**Caenorhabditis elegans CELE_T23C6.4 (Caprin-1_dimer domain-containing protein) [O02040]**

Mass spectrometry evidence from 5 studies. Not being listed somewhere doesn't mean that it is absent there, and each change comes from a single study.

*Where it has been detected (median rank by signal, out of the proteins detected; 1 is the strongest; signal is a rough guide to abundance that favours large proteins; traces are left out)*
* whole animal  no. 3500 of 6000 (1 study)

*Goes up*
* day 5 vs day 1 of adulthood, wild type, in whole adult C. elegans worms: 2.9x (n=4)
* daf-2(e1370) vs wild type, both at day 15 of adulthood, in whole adult C. elegans worms: quantified only in daf-2 day 15 (n=4)

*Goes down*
* UV-B (60 mJ/cm2, 6 h) vs mock treatment, in whole L1 larvae of Caenorhabditis elegans (wild type N2): 2.1x (n=5)

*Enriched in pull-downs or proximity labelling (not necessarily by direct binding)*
* DAF-16::TurboID pull-down vs control line pull-down, wild-type background, in streptavidin pull-downs of biotinylated proteins from whole Caenorhabditis elegans animals: quantified only in DAF-16 wild type (n=3)
* UV-crosslinked vs non-crosslinked oligo(dT) capture, vhl-1(ok161) mutant, in oligo(dT) pull-downs from young adult vhl-1(ok161) mutant Caenorhabditis elegans worms: 21x (n=2)